MTFMT Methionyl-tRNA formyltransferase, mitochondrial, Homo sapiens

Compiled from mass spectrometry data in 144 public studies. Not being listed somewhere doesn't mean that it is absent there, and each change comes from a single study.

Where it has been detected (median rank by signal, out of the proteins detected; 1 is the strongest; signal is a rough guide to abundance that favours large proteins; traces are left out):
  myocardium	#1600 of 6000 (1 study)
  colorectal tumor	#2700 of 10000 (1 study)
  interventricular septum	#2200 of 5400 (1 study)
  bone marrow plasma cells	#2000 of 3900 (1 study)
  Burkitt lymphoma tumor	#2400 of 4900 (1 study)
  heart left ventricle	#2900 of 6800 (2 studies, 2700 to 3100)
  iPSC-derived microglia	#3000 of 6700 (2 studies, 2300 to 3700)
  occipital artery	#2400 of 4200 (1 study)
  left ventricle	#3100 of 6700 (2 studies, 2400 to 3700)
  cervical squamous cell carcinoma cells	#3000 of 6300 (1 study)
  temporal artery	#2600 of 4200 (1 study)
  OVCAR-3 cells	#3500 of 7300 (1 study)
  OV231 cells	#3600 of 7200 (1 study)
  PSN1 cells	#4100 of 8900 (1 study)
  MIA PaCa-2 cells	#4000 of 8600 (1 study)
  LNCaP cells	#3500 of 6400 (4 studies, 2900 to 3800)
  NCI-H660 cells	#4400 of 9500 (1 study)
  U2OS cells	#4100 of 7500 (2 studies, 1400 to 6700)
  hepatocytes	#3400 of 5200 (1 study)
  iPSC-derived macrophages	#4600 of 9100 (1 study)
  iPSC-derived endothelial cells	#3900 of 6700 (1 study)
  LS180 cells	#5000 of 11000 (1 study)
  MEG-01 cells	#4100 of 7300 (2 studies)
  kidney	#3900 of 6400 (1 study)
  AML cells	#3700 of 5700 (1 study)
  N/TERT-1 keratinocytes	#4000 of 6900 (1 study)
  liver	#3800 of 6100 (3 studies, 1800 to 4200)
  SW620 cells	#4000 of 6500 (1 study)
  skin tumor	#4000 of 6500 (1 study)
  PEO1 cells	#4000 of 6300 (1 study)
  Merkel cell carcinoma xenograft tumor (Homo sapiens with Mus musculus)	#5200 of 11000 (1 study)
  induced neurons	#4400 of 7600 (1 study)
  lymphoma cell lines	#4800 of 9100 (1 study)
  SW1463 cells	#4700 of 8600 (1 study)
  K562 cells	#4500 of 8100 (2 studies, 4200 to 4900)
  BE(2)-C cells	#4400 of 7400 (1 study)
  OCI-Ly1 cells	#4500 of 7900 (1 study)
  KYSE-270 cells	#4700 of 8300 (1 study)
  THP-1 macrophages (Homo sapiens with Vaccinia virus)	#4400 of 7200 (1 study)
  induced pluripotent stem cells	#4600 of 7500 (2 studies, 3900 to 5300)
  iPSC-derived cardiomyocytes	#5600 of 11000 (1 study)
  prostate cancer cells	#5200 of 9600 (1 study)
  D283 Med cells	#5200 of 9600 (1 study)
  A549 cells (Homo sapiens with Influenza A virus)	#5100 of 8800 (2 studies, 4300 to 5900)
  THP-1 macrophages	#4600 of 7100 (1 study)
  Jurkat cells	#5100 of 8800 (2 studies, 4700 to 5500)
  microglia	#4600 of 7200 (1 study)
  MDA-MB-231 cells	#5300 of 9400 (1 study)
  fibroblasts	#4800 of 7600 (1 study)
  SKOV3-IP1 cells	#4400 of 6300 (1 study)
  prefrontal cortex	#5100 of 8500 (1 study)
  A549 cells (Homo sapiens with Simian adenovirus Y25 with Severe acute respiratory syndrome coronavirus 2)	#4500 of 6400 (1 study)
  RKO cells	#4500 of 6600 (2 studies, 4100 to 5000)
  Huh7 cells (Homo sapiens with MERS coronavirus)	#4600 of 6900 (1 study)
  organotypic epidermis	#4600 of 6700 (1 study)
  Calu-3 cells	#4900 of 7400 (2 studies, 4700 to 5100)
  SK-MEL-28 cells	#5900 of 11000 (1 study)
  MCF-7 cells	#5000 of 7800 (3 studies, 4100 to 5100)
  H1299 cells	#4900 of 7500 (2 studies)
  LS1034 cells	#5000 of 7900 (1 study)
  HEK293 cells	#5300 of 8700 (3 studies, 4500 to 6900)
  PC-3 cells	#5400 of 9000 (1 study)
  urothelial cells	#4900 of 7500 (1 study)
  Calu-3 cells (Homo sapiens with Severe acute respiratory syndrome coronavirus 2)	#5000 of 7500 (2 studies, 4900 to 5000)
  glioma stem cells	#4800 of 7000 (1 study)
  prostate cancer organoids	#4800 of 7100 (1 study)
  HEK293T cells	#5200 of 8100 (5 studies, 4200 to 5500)
  MM.1S cells	#5300 of 8300 (1 study)
  A549 cells	#5100 of 7700 (8 studies, middle half 4200 to 5300)
  HepG2 cells	#5300 of 8200 (5 studies, 2800 to 5900)
  VCaP cells	#4900 of 7100 (1 study)
  MCF10A cells	#5200 of 7800 (2 studies, 4300 to 6100)
  HCT116 cells	#5400 of 8500 (6 studies, 3800 to 5900)
  NCI-H929 cells	#5400 of 8500 (1 study)
  HUVEC	#5200 of 7700 (2 studies, 3900 to 6500)
  urothelial cells (Homo sapiens with BK polyomavirus)	#5200 of 7500 (1 study)
  valve interstitial cells	#5200 of 7600 (1 study)
  colon organoids	#5100 of 7400 (1 study)
  Flp-In T-REx 293 cells	#5400 of 8300 (1 study)
  Huh7 cells	#5500 of 8200 (5 studies, 1900 to 6500)
  iPSC-derived dopaminergic neurons	#5700 of 8800 (1 study)
  SH-SY5Y cells	#5800 of 9000 (2 studies, 5700 to 5900)
  MDA-MB-468 cells	#6500 of 11000 (1 study)
  DLD-1 cells	#6200 of 9300 (2 studies, 6100 to 6300)
  KCNR cells	#6000 of 8700 (1 study)
  1321N1 cells	#6800 of 11000 (1 study)
  A375 cells	#6200 of 9000 (1 study)
  HT-1080 cells	#6200 of 8900 (1 study)

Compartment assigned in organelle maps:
  mitochondrion	U2OS cells, NCI-H1975 cells, NCI-H2009 cells, Flp-In 293 cells, HEK293 cells, THP-1 cells, iNeurons, A549 cells

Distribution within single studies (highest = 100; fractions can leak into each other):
  fractions of MDA-MB-231 cells: large extracellular vesicles 100, motile vesicles 59, blebbisomes 38, small extracellular vesicles 25

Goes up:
  STM METTL3 inhibitor vs DMSO — cultured human cells — 1.5x (n=4)
  HSV-1 infection 36 h vs 0 h — human gingival fibroblasts cultured in vitro — 3.6x (n=3)
  HSV-1 infection 48 h vs 0 h — human gingival fibroblasts cultured in vitro — 3.5x (n=3)
  HSV-1 infection 72 h vs 0 h — human gingival fibroblasts cultured in vitro — 4x (n=3)
  gefitinib-resistant HCC827/GR vs parental HCC827 — human HCC827 lung adenocarcinoma cells — 2x (n=3)
  narciclasine (24 h) vs DMSO — human HMC3 microglial cells — 1.9x (n=3)
  Torin2 (24 h) vs DMSO — human HMC3 microglial cells — 1.9x (n=3)
  replicative senescent vs proliferative, both ATP-supplemented — NP-40-insoluble fraction of human IMR90 lung fibroblasts — 1.6x (n=4)
  day 7 of neuronal induction vs undifferentiated iPSCs — human iPSC-derived cells carrying doxycycline-inducible NGN2, cultured feeder-free — 1.8x (n=3)
  day 14 of neuronal induction vs undifferentiated iPSCs — human iPSC-derived cells carrying doxycycline-inducible NGN2, cultured feeder-free — 1.9x (n=3)
  day 60 vs day 5 of maturation, wild type — human iPSC-derived cardiomyocytes — 21x (n=3)
  day 60 vs day 5 of maturation, cTnC D65A mutant — human iPSC-derived cardiomyocytes — quantified only in D65A day 60 flat (n=3)
  differentiation day 2 (48 h) vs proliferating myoblasts (day -1) — immortalized human KM155C25 skeletal muscle satellite cells — 1.4x (n=3)
  differentiation day 3 (72 h) vs proliferating myoblasts (day -1) — immortalized human KM155C25 skeletal muscle satellite cells — 1.3x (n=3)
  differentiation day 4 (96 h) vs proliferating myoblasts (day -1) — immortalized human KM155C25 skeletal muscle satellite cells — 1.4x (n=3)
  LNCaP prostate cancer cells vs benign RWPE-1 cells, both in MEM — human LNCaP prostate cancer cells vs human RWPE-1 benign prostate epithelial cells — 2.8x (n=3)
  10 µM TCBPA vs DMSO (8 days) — in vitro differentiated human SGBS adipocytes — 1.7x (n=4)
  differentiated vs undifferentiated, wild type — human SH-SY5Y neuroblastoma cells — 1.9x (n=3)
  retinoic acid then retinoic acid plus TPA in 10% FBS for 6 days vs undifferentiated — human SH-SY5Y neuroblastoma cells — 2x (n=3)
  retinoic acid in 3% FBS for 6 days vs undifferentiated — human SH-SY5Y neuroblastoma cells — 3.2x (n=3)
  differentiation for 10 days vs undifferentiated, wild type — human SH-SY5Y neuroblastoma cells — 1.5x (n=3)
  MVA infection (12 h) vs mock-infected (12 h) — PMA-differentiated human THP-1 macrophages — 1.3x (n=2)
  PMA-differentiated M0 macrophages vs undifferentiated THP-1 monocytes — PMA-differentiated human THP-1 macrophages vs human THP-1 cells — 2x (n=3)
  cMyc transformation vs hTERT/SV40 immortalized cells — human TIG-3 diploid fibroblast lines — 1.8x (n=4)
  temozolomide for 6 days vs untreated — human U251 glioblastoma cells under continuous temozolomide treatment — 1.8x (n=5)
  temozolomide for 10 days vs untreated — human U251 glioblastoma cells under continuous temozolomide treatment — 1.5x (n=5)

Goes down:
  BRAF-inhibitor-resistant A375R vs parental A375, both DMSO-treated — BRAF-inhibitor-resistant human A375R melanoma cells selected with PLX4032 vs human A375 melanoma cells — 2.2x (n=4)
  YRDC knockdown vs control knockdown, both in high threonine medium — human GSC456 glioblastoma stem cells — 1.3x (n=4)
  KRAS G13D vs wild-type KRAS expression — human HEK293 Flp-In T-REx cells with tetracycline-induced KRAS-APEX2 fusion — 1.7x (n=3)
  COX6B1 knockout vs wild type — human HEK293 cells — quantified only in Wild type (n=3)
  day 8 vs day 0 of neuronal differentiation — H9 human embryonic stem cells differentiating into induced neurons by NGN2 induction — 1.3x (n=2)
  day 10 vs day 0 of neuronal differentiation — H9 human embryonic stem cells differentiating into induced neurons by NGN2 induction — 1.5x (n=2)
  day 4 of differentiation vs day 0 iPSCs — human Ff-I01 iPSCs differentiated into hepatocyte-like cells in 2D culture — 1.8x (n=2)
  day 7 of differentiation vs day 0 iPSCs — human Ff-I01 iPSCs differentiated into hepatocyte-like cells in 2D culture — 2.2x (n=3)
  day 9 of differentiation vs day 0 iPSCs — human Ff-I01 iPSCs differentiated into hepatocyte-like cells in 2D culture — 1.9x (n=3)
  day 11 of differentiation vs day 0 iPSCs — human Ff-I01 iPSCs differentiated into hepatocyte-like cells in 2D culture — 1.8x (n=3); this study has 2 more such comparisons
  TGF-β1 (10 days) vs untreated — human MCF10A cells — 1.5x (n=2)
  long-term estrogen-deprived (LTED) vs parental, both serum-starved and unstimulated — human MCF7 breast cancer cells — 1.8x (n=3)
  long-term estrogen deprivation vs parental regular medium — human MCF7 breast cancer cells — 1.8x (n=3)
  EZH2 inhibitor vs DMSO — human OCI-Ly18 diffuse large B cell lymphoma cells — 1.6x (n=4)
  JWJ-01-306 (3 days) vs DMSO — human pancreatic ductal adenocarcinoma cells — 1.6x (n=3)
  sotorasib plus JWJ-01-306 vs sotorasib alone (3 days) — human pancreatic ductal adenocarcinoma cells — 1.7x (n=3)
  JWJ-01-306 (5 days) vs DMSO — human pancreatic ductal adenocarcinoma cells — 1.9x (n=3)
  β-boswellic acid (50 µM, 48 h) vs untreated — human PC-3 prostate cancer cells — 1.7x (n=3)
  day 3 vs day 0 of neuronal induction, 2D culture — human ReNcell neural stem cells differentiated into neurons — 1.3x (n=2)
  day 8 vs day 0 of neuronal induction, 2D culture — human ReNcell neural stem cells differentiated into neurons — 1.6x (n=2)
  day 18 vs day 0 of neuronal induction, 2D culture — human ReNcell neural stem cells differentiated into neurons — 1.5x (n=2)
  500 nM decitabine vs untreated — human SKOV3-IP1 ovarian cancer cells — 2.3x (n=3)

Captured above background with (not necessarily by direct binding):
  p62 pull-down vs IgG control, untreated cells — anti-p62 immunoprecipitates from human A549 cells vs IgG control immunoprecipitates from human A549 cells — 3.2x (n=4)
  AMP-Rlig1 pull-down vs bead control, unstressed cells — pull-downs with recombinant AMP-Rlig1 from lysates of human HEK293 Rlig1-knockout cells vs pull-downs with beads alone from lysates of human HEK293 Rlig1-knockout cells — 75x (n=3)
  AMP-Rlig1 pull-down vs bead control, menadione-treated cells — pull-downs with recombinant AMP-Rlig1 from lysates of human HEK293 Rlig1-knockout cells vs pull-downs with beads alone from lysates of human HEK293 Rlig1-knockout cells — 4.9x (n=3)
  K57A-Rlig1 pull-down vs bead control, menadione-treated cells — pull-downs with recombinant K57A-Rlig1 from lysates of human HEK293 Rlig1-knockout cells vs pull-downs with beads alone from lysates of human HEK293 Rlig1-knockout cells — 4.4x (n=3)
  Af1521 beads vs empty beads, with wild-type PARP14 expressed — Af1521 macrodomain pull-downs from human HEK293T cells expressing YFP-PARP14 vs empty control-bead pull-downs from human HEK293T cells expressing YFP-PARP14 — quantified only in WT Af1521 (n=5, technical repeats)
  Flag-YTHDC1 pull-down vs empty vector pull-down — anti-FLAG pull-downs from human HEK293T cells — 3.7x (n=3)

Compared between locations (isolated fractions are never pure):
  membrane/organelle fraction vs cytosol, resting cells — Homo sapiens CD4+ T cells — 5.5x higher (n=3)
  FOXJ1-positive vs FOXJ1-negative epithelium — laser-microdissected epithelial cells from human fallopian tube lesions and high-grade serous carcinoma — 1.5x higher (n=25)
  MoVes vs small EVs — extracellular vesicles from human MDA-MB-231 breast cancer cells — 2.4x higher (n=3)

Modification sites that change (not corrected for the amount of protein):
  Y323 phosphorylation (Q96DP5): cisplatin for 24 h vs untreated, V5 control cells — human OVCAR5 ovarian cancer cells — 1.9x lower (n=4)